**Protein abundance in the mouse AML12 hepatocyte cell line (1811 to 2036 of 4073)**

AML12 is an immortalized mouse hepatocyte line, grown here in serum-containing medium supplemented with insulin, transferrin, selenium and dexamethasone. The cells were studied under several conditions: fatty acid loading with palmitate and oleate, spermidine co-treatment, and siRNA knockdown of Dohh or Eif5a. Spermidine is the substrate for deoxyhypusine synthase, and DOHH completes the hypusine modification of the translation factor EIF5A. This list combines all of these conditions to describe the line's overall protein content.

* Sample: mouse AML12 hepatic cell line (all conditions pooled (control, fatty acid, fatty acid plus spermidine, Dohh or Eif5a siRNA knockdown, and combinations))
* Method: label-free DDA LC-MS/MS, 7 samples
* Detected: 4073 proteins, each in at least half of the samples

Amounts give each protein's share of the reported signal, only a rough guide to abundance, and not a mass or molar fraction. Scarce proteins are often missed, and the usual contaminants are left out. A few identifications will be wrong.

* Protein polybromo-1 (Pbrm1) [F8VQD1] | 51 ppm
* Transmembrane emp24 domain-containing protein 4 (Tmed4) [Q8R1V4] | 51 ppm
* NHL repeat containing 2 (Nhlrc2) [B2RR26] | 51 ppm
* Large ribosomal subunit protein mL65 (Mrps30) [Q9D0G0] | 51 ppm
* Non-specific protein-tyrosine kinase (Ptk2) [A0A5F8MPY3] | 51 ppm
* Metaxin-2 (Mtx2) [O88441] | 51 ppm
* Mitochondrial-processing peptidase subunit beta (Pmpcb) [Q9CXT8] | 51 ppm
* Beta-enolase (Eno3) [P21550] | 51 ppm
* Pre-mRNA 3'-end-processing factor FIP1 (Fip1l1) [Q9D824] | 51 ppm
* Acyl-coenzyme A thioesterase 13 (Acot13) [Q9CQR4] | 51 ppm
* Cyclin-dependent kinase 11B (Cdk11b) [P24788] | 51 ppm
* Polypyrimidine tract-binding protein 3 (Ptbp3) [G3UXA6] | 51 ppm
* Integrator complex subunit 7 (Ints7) [A0A0R4J0E4] | 51 ppm
* Pseudouridylate synthase 1 homolog (Pus1) [Q9WU56] | 51 ppm
* GDP-mannose 4,6 dehydratase (Gmds) [Q8K0C9] | 51 ppm
* Zinc finger CCCH domain-containing protein 18 (Zc3h18) [G3X8T2] | 51 ppm
* A kinase (PRKA) anchor protein 8 (Akap8) [Q059U9] | 51 ppm
* Tumor necrosis factor receptor type 1-associated DEATH domain protein (Tradd) [Q3U0V2] | 50 ppm
* Adipocyte plasma membrane-associated protein (Apmap) [Q9D7N9] | 50 ppm
* AMP deaminase 2 (Ampd2) [Q9DBT5] | 50 ppm
* Metaxin-1 (Mtx1) [A0A6I8MWZ8] | 50 ppm
* Peroxin-19 (Pex19) [Q3TDI5] | 50 ppm
* Transcription elongation factor SPT6 (Supt6h) [Q62383] | 50 ppm
* Catechol O-methyltransferase domain-containing protein 1 (Comtd1) [Q8BIG7] | 50 ppm
* Disintegrin and metalloproteinase domain-containing protein 10 (Adam10) [O35598] | 50 ppm
* Protein SCO2 homolog, mitochondrial (Sco2) [Q8VCL2] | 50 ppm
* Polyadenylate-binding protein-interacting protein 1 (Paip1) [F6Y616] | 50 ppm
* DNA helicase (Chd3) [B1AR17] | 50 ppm
* Exonuclease domain-containing protein (Rexo2) [Q3T9B4] | 50 ppm
* Protein kinase domain-containing protein (Map2k4) [Q543X6] | 50 ppm
* PHD finger-like domain-containing protein 5A (Phf5a) [P83870] | 50 ppm
* NADH dehydrogenase [ubiquinone] 1 beta subcomplex subunit 10 (Ndufb10) [Q9DCS9] | 49 ppm
* Tripeptidyl-peptidase 1 (Tpp1) [O89023] | 49 ppm
* 3-hydroxyisobutyryl-CoA hydrolase, mitochondrial (Hibch) [Q8QZS1] | 49 ppm
* Elongation factor G, mitochondrial (Gfm1) [Q8K0D5] | 49 ppm
* SH3 domain-containing protein (Bcar1) [Q3TJB5] | 49 ppm
* GRB10-interacting GYF protein 2 (Gigyf2) [Q6Y7W8] | 49 ppm
* RNA polymerase II subunit A C-terminal domain phosphatase SSU72 (Ssu72) [Q9CY97] | 49 ppm
* HCLS1-binding protein 3 (Hs1bp3) [Q3TC93] | 49 ppm
* Plasma membrane calcium-transporting ATPase 1 (Atp2b1) [G5E829] | 49 ppm
* Protein PALS2 (Pals2) [Q9JLB0] | 49 ppm
* Acyl-CoA 6-desaturase (Fads2) [Q9Z0R9] | 49 ppm
* WD repeat-containing protein 5 (Wdr5) [P61965] | 49 ppm
* Dolichyl-diphosphooligosaccharide--protein glycosyltransferase subunit DAD1 (Dad1) [P61804] | 49 ppm
* Peptidyl-prolyl cis-trans isomerase FKBP9 (Fkbp9) [Q9Z247] | 49 ppm
* SRA stem-loop-interacting RNA-binding protein, mitochondrial (Slirp) [Q9D8T7] | 49 ppm
* Polynucleotide phosphorylase 1 (Pnpt1) [Q3TN29] | 48 ppm
* Large ribosomal subunit protein uL24m (Mrpl24) [Q9CQ06] | 48 ppm
* Inverted formin-2 (Inf2) [E9QLA5] | 48 ppm
* Tyrosine-protein kinase CSK (Csk) [P41241] | 48 ppm
* Abl interactor 1 (Abi1) [J3QNK8] | 48 ppm
* AP2-associated protein kinase 1 (Aak1) [Q3UHJ0] | 48 ppm
* Pro-cathepsin H (Ctsh) [P49935] | 48 ppm
* Oxidoreductase HTATIP2 (Htatip2) [Q3U816] | 48 ppm
* Nucleoporin Nup43 (Nup43) [P59235] | 48 ppm
* NADH dehydrogenase [ubiquinone] 1 alpha subcomplex subunit 13 (Ndufa13) [Q9ERS2] | 48 ppm
* Actin-binding protein WASF2 (Wasf2) [Q8BH43] | 47 ppm
* 2-hydroxyacyl-CoA lyase 2 (Ilvbl) [Q8BU33] | 47 ppm
* Transformation/transcription domain-associated protein (Trrap) [A0A1D5RLL4] | 47 ppm
* CCAAT/enhancer-binding protein zeta (Cebpz) [P53569] | 47 ppm
* Mitochondrial import inner membrane translocase subunit Tim9 (Timm9) [Q9WV98] | 47 ppm
* Mitochondrial import inner membrane translocase subunit Tim8 B (Timm8b) [P62077] | 47 ppm
* Glutamate-rich WD repeat-containing protein 1 (Grwd1) [Q810D6] | 47 ppm
* TBP-associated factor 170 (Btaf1) [A0ZVB6] | 47 ppm
* Alpha-synuclein (Snca) [O55042] | 47 ppm
* Serine and arginine-rich-splicing factor 11 (Srsf11) [E9Q6E5] | 47 ppm
* NmrA-like family domain-containing protein 1 (Nmral1) [Q8K2T1] | 47 ppm
* Cytoplasmic dynein 1 light intermediate chain 2 (Dync1li2) [Q6PDL0] | 47 ppm
* Heat shock protein 70-2 (B7U582) | 47 ppm
* DnaJ (Hsp40) homolog, subfamily C, member 8 (Dnajc8) [A2ALF2] | 47 ppm
* CTP synthase 2 (Ctps2) [P70303] | 47 ppm
* Splicing factor 3B subunit 4 (Sf3b4) [Q8QZY9] | 47 ppm
* Small ribosomal subunit protein mS23 (Mrps23) [Q8VE22] | 47 ppm
* Peptidyl-prolyl cis-trans isomerase (Pin1) [Q3UTI7] | 47 ppm
* Complex I-15 kDa (Ndufs5) [A0A1S6GWI4] | 46 ppm
* Cleavage and polyadenylation specificity factor subunit 7 (Cpsf7) [Q8BTV2] | 46 ppm
* Vacuolar protein sorting-associated protein 26B (Vps26b) [Q8C0E2] | 46 ppm
* Ribosome biogenesis protein BRX1 homolog (Brix1) [Q9DCA5] | 46 ppm
* Nucleoporin NUP35 (Nup35) [Q8R4R6] | 46 ppm
* NADH dehydrogenase [ubiquinone] iron-sulfur protein 4, mitochondrial (Ndufs4) [E9QPX3] | 46 ppm
* Ubiquitin carboxyl-terminal hydrolase 4 (Usp4) [P35123] | 46 ppm
* Spectrin alpha chain, non-erythrocytic 1 (Sptan1) [P16546] | 46 ppm
* Tyrosine-protein phosphatase non-receptor type (Ptpn6) [Q3UCJ0] | 46 ppm
* Prostaglandin reductase-3 (Ptgr3) [Q8BGC4] | 46 ppm
* RNA-binding protein Ro60 (RO60) [O08848] | 46 ppm
* La-related protein 4B (Larp4b) [Q6A0A2] | 46 ppm
* Syntaxin-binding protein 3 (Stxbp3) [Q60770] | 46 ppm
* Protein-tyrosine kinase 2-beta (Ptk2b) [Q9QVP9] | 46 ppm
* DnaJ homolog subfamily C member 7 (Dnajc7) [A0A6I8MWX8] | 46 ppm
* Uncharacterized protein (Camk1) [Q3UY68] | 46 ppm
* BAG family molecular chaperone regulator 1 (Bag1) [F6TCF9] | 46 ppm
* HECT-type E3 ubiquitin transferase (Hectd1) [F8WIE5] | 46 ppm
* WD_REPEATS_REGION domain-containing protein (Wdr6) [Q3TEZ2] | 45 ppm
* Paired amphipathic helix protein Sin3a (Sin3a) [Q60520] | 45 ppm
* Uncharacterized protein (Adnp) [Q3UYC8] | 45 ppm
* Ribosome biogenesis protein BOP1 (Bop1) [P97452] | 45 ppm
* Nuclear pore complex protein Nup85 (Nup85) [Q8R480] | 45 ppm
* Lysosomal acid glucosylceramidase (Gba1) [P17439] | 45 ppm
* Zinc finger CCCH domain-containing protein 15 (Zc3h15) [Q3TIV5] | 45 ppm
* General transcription factor TFIIB (Gtf2b) [Q3ULN2] | 45 ppm
* DNA mismatch repair protein Msh6 (Msh6) [P54276] | 45 ppm
* Glutathione S-transferase LANCL1 (Lancl1) [O89112] | 45 ppm
* Ubiquitin-conjugating enzyme E2 H (Ube2h) [P62257] | 45 ppm
* Protein FAM98B (Fam98b) [Q80VD1] | 45 ppm
* Retinoic acid-induced protein 3 (Gprc5a) [G5E8C3] | 45 ppm
* Uncharacterized protein (Sar1b) [Q3U281] | 45 ppm
* Glyoxylate reductase 1 homolog (Glyr1) [D3YYT1] | 45 ppm
* Amidohydrolase domain-containing protein 2 (Amdhd2) [F6UP77] | 45 ppm
* Pre-mRNA-splicing factor RBM22 (Rbm22) [Q8BHS3] | 45 ppm
* Nuclear pore complex protein Nup88 (Nup88) [Q8CEC0] | 45 ppm
* Cdc42-interacting protein 4 (Trip10) [Q8CJ53] | 45 ppm
* Isoamyl acetate-hydrolyzing esterase 1 homolog (Iah1) [Q9DB29] | 45 ppm
* Deoxynucleoside triphosphate triphosphohydrolase SAMHD1 (Samhd1) [Q60710] | 45 ppm
* N-alpha-acetyltransferase 35, NatC auxiliary subunit (Naa35) [Q6PHQ8] | 45 ppm
* RNA helicase (Mov10) [D3YVL0] | 45 ppm
* Monocarboxylate transporter 1 (Slc16a1) [Q3TRK9] | 45 ppm
* Mannose-6-phosphate isomerase (Mpi) [Q3V100] | 45 ppm
* NEDD8 ultimate buster 1 (Nub1) [A0A0G2JGQ4] | 45 ppm
* Elongator complex protein 2 (Elp2) [Q91WG4] | 45 ppm
* RNA-binding protein 15 (Rbm15) [Q0VBL3] | 44 ppm
* MKIAA0830 protein (Endod1) [Q69ZY2] | 44 ppm
* RNA 3'-terminal phosphate cyclase (Rtca) [A0A1S6GWI5] | 44 ppm
* Acyl-coenzyme A oxidase (Q8BW35) | 44 ppm
* Poly(rC)-binding protein 2 (Pcbp2) [Q61990] | 44 ppm
* Protein-serine/threonine phosphatase (Ppm1b) [Q99NF7] | 44 ppm
* Uncharacterized protein (Cpne3) [Q3UJS6] | 44 ppm
* Dehydrogenase/reductase SDR family member 7B (Dhrs7b) [I7DM66] | 44 ppm
* Promyelocytic leukemia (Pml) [A0A068EW80] | 44 ppm
* Ubiquitin-like modifier-activating enzyme 5 (Uba5) [Q8VE47] | 44 ppm
* Nuclear pore complex protein Nup50 (Nup50) [Q9JIH2] | 44 ppm
* BRCA2 and CDKN1A-interacting protein (Bccip) [Q9CWI3] | 44 ppm
* V-type proton ATPase subunit a (Tcirg1) [Q91W06] | 44 ppm
* Glyoxylate reductase/hydroxypyruvate reductase (Grhpr) [Q91Z53] | 44 ppm
* Ero1l protein (Ero1a) [Q4FJZ3] | 44 ppm
* ATP-dependent RNA helicase DDX19A (Ddx19a) [Q61655] | 44 ppm
* DNA polymerase delta catalytic subunit (Pold1) [P52431] | 44 ppm
* ATP-dependent RNA helicase DHX30 (Dhx30) [Q99PU8] | 44 ppm
* Translocation protein SEC63 homolog (Sec63) [Q80YG4] | 44 ppm
* ELKS/Rab6-interacting/CAST family member 1 (Erc1) [F8VPM7] | 44 ppm
* Ubiquitin carboxyl-terminal hydrolase 15 (Usp15) [Q8R5H1] | 44 ppm
* Beta-glucuronidase (Gusb) [P12265] | 44 ppm
* Glutathione peroxidase (Gpx4) [Q76LV0] | 44 ppm
* Glutaryl-CoA dehydrogenase, mitochondrial (Gcdh) [A0A0A0MQ68] | 44 ppm
* U3 small nucleolar RNA-interacting protein 2 (Rrp9) [Q91WM3] | 44 ppm
* Tubulin gamma-1 chain (Tubg1) [P83887] | 44 ppm
* Small ribosomal subunit protein mS34 (Mrps34) [Q9JIK9] | 44 ppm
* HORMA domain-containing protein (Mad2l1) [Q3TV93] | 43 ppm
* Ras-related protein Rab-5A (Rab5a) [Q9CQD1] | 43 ppm
* Integrin-linked kinase-associated serine/threonine phosphatase 2C (Ilkap) [Q8R0F6] | 43 ppm
* MARCKS-related protein (Marcksl1) [P28667] | 43 ppm
* Solute carrier family 25 (Mitochondrial carnitine/acylcarnitine translocase), member 20 (Slc25a20) [Q7TPW6] | 43 ppm
* YTH domain-containing family protein 3 (Ythdf3) [Q8BYK6] | 43 ppm
* FSHD Region Gene 1 protein (Frg1) [Q78P92] | 43 ppm
* Exocyst complex component 7 (Exoc7) [O35250] | 43 ppm
* GTPase-activating protein and VPS9 domain-containing protein 1 (Gapvd1) [Q6PAR5] | 43 ppm
* Interferon-inducible double-stranded RNA-dependent protein kinase activator A (Prkra) [Q9WTX2] | 43 ppm
* Microsomal signal peptidase 25 kDa subunit (Spcs2) [A0A140LHG8] | 43 ppm
* NADH dehydrogenase [ubiquinone] iron-sulfur protein 7, mitochondrial (Ndufs7) [Q9DC70] | 43 ppm
* Pyruvate dehydrogenase protein X component, mitochondrial (Pdhx) [Q8BKZ9] | 43 ppm
* DNA-directed RNA polymerase II subunit RPB9 (Polr2i) [P60898] | 43 ppm
* MICOS complex subunit Mic25 (Chchd6) [Q91VN4] | 43 ppm
* CD81 antigen (Cd81) [P35762] | 43 ppm
* TBC1 domain family member 15 (Tbc1d15) [Q9CXF4] | 43 ppm
* Succinate dehydrogenase [ubiquinone] cytochrome b small subunit, mitochondrial (Sdhd) [Q9CXV1] | 43 ppm
* Phosphorylated adapter RNA export protein (Phax) [Q9JJT9] | 43 ppm
* Beta-adducin (Add2) [Q9QYB8] | 43 ppm
* Aldose reductase-related protein 2 (Akr1b8) [P45377] | 43 ppm
* Ubiquitin recognition factor in ER-associated degradation protein 1 (Ufd1) [P70362] | 42 ppm
* Extended synaptotagmin-2 (Esyt2) [Q3TZZ7] | 42 ppm
* 1-phosphatidylinositol 4,5-bisphosphate phosphodiesterase gamma-1 (Plcg1) [Q62077] | 42 ppm
* Uncharacterized protein (Tbc1d13) [Q3TZ63] | 42 ppm
* High mobility group nucleosome-binding domain-containing protein 5 (Hmgn5) [Q9JL35] | 42 ppm
* Echinoderm microtubule-associated protein-like 3 (Eml3) [Q8VC03] | 42 ppm
* Ragulator complex protein LAMTOR5 (Lamtor5) [Q9D1L9] | 42 ppm
* Protein LSM14 homolog A (Lsm14a) [Q8K2F8] | 42 ppm
* Angio-associated migratory protein (Aamp) [J3QN89] | 42 ppm
* NudC domain-containing protein 2 (Nudcd2) [Q9CQ48] | 42 ppm
* Cleavage stimulation factor subunit 1 (Cstf1) [Q99LC2] | 42 ppm
* Zinc finger protein ubi-d4 (Dpf2) [Q61103] | 42 ppm
* Exosome component 7 (Exosc7) [Q7TMX6] | 42 ppm
* Coiled-coil domain containing 91 (Ccdc91) [Q0P6I6] | 42 ppm
* ADP-ribosylation factor GTPase-activating protein 2 (Arfgap2) [Q99K28] | 42 ppm
* Chromatin target of PRMT1 protein (Chtop) [Q9CY57] | 42 ppm
* Non-specific serine/threonine protein kinase (Rps6ka3) [A7E215] | 42 ppm
* Reticulon-4 (Rtn4) [Q99P72] | 42 ppm
* Complex I-B17 (Ndufb6) [A2AP31] | 41 ppm
* Syntaxin-12 (Stx12) [Q9ER00] | 41 ppm
* Protein MIX23 (Mix23) [Q8R3Q6] | 41 ppm
* Microtubule-associated protein 1B (Map1b) [B2RQQ5] | 41 ppm
* Suppressor of SWI4 1 homolog (Ppan) [Q91YU8] | 41 ppm
* Golgi-associated plant pathogenesis-related protein 1 (Glipr2) [Q9CYL5] | 41 ppm
* Flotillin-2 (Flot2) [Q60634] | 41 ppm
* Exocyst complex component 3 (Exoc3) [Q6KAR6] | 41 ppm
* Probable ATP-dependent RNA helicase DDX27 (Ddx27) [Q921N6] | 41 ppm
* Ribulose-phosphate 3-epimerase (Rpe) [Q3UDM8] | 41 ppm
* Mitogen-activated protein kinase 14 (Mapk14) [P47811] | 41 ppm
* WD repeat-containing protein 75 (Wdr75) [Q3U821] | 41 ppm
* Dual specificity mitogen-activated protein kinase kinase 2 (Map2k2) [Q63932] | 40 ppm
* Peroxiredoxin-like 2 activated in M-CSF stimulated monocytes (Prxl2a) [Q3U125] | 40 ppm
* Mannose-P-dolichol utilization defect 1 protein (Mpdu1) [Q8R0J2] | 40 ppm
* Lysophospholipid acyltransferase 5 (Lpcat3) [Q91V01] | 40 ppm
* DNA polymerase alpha catalytic subunit (Pola1) [P33609] | 40 ppm
* Cytochrome c oxidase subunit (Cox6a1) [Q9DCW5] | 40 ppm
* V-type proton ATPase subunit F (Atp6v1f) [Q9D1K2] | 40 ppm
* Secretory carrier-associated membrane protein (Gm45927) [B2M0S2] | 40 ppm
* CD151 antigen (Cd151) [O35566] | 40 ppm
* AN1-type zinc finger protein 6 (Zfand6) [Q9DCH6] | 40 ppm
* ATP-dependent 6-phosphofructokinase, muscle type (Pfkm) [P47857] | 40 ppm
* RNA polymerase II-associated factor 1 homolog (Paf1) [Q8K2T8] | 40 ppm
* Xylulose kinase (Xylb) [Q3TNA1] | 40 ppm
* Ral GTPase-activating protein subunit alpha-2 (Ralgapa2) [A0A2I3BPN8] | 40 ppm
* Cyclin-dependent kinase 18 (Cdk18) [Q04899] | 39 ppm
* Selenide, water dikinase 1 (Sephs1) [Q8BH69] | 39 ppm
* SH2/SH3 adapter protein Nck1 (Nck1) [Q99M51] | 39 ppm
* MKIAA3013 protein (Scaf11) [Q6ZPE9] | 39 ppm
* Thiopurine S-methyltransferase (Tpmt) [A0A0R4J018] | 39 ppm
* Predicted gene 21992 (Gm21992) [F7BGR7] | 39 ppm
* Membrane-associated ring finger (C3HC4) 5 (Marchf5) [A2RTC8] | 39 ppm
* Acyl-coenzyme A oxidase (Q8C168) | 39 ppm
* Exocyst complex component 5 (Exoc5) [Q3TPX4] | 39 ppm
* Uncharacterized protein (Emg1) [Q542P8] | 39 ppm
* Ceramide transfer protein (Cert1) [Q9EQG9] | 39 ppm
* Riboflavin kinase (Rfk) [Q8CFV9] | 39 ppm
* GTP-binding protein 1 (Gtpbp1) [O08582] | 39 ppm
* Transmembrane 9 superfamily member 4 (Tm9sf4) [Q8BH24] | 39 ppm
* Symplekin (Sympk) [Q80X82] | 39 ppm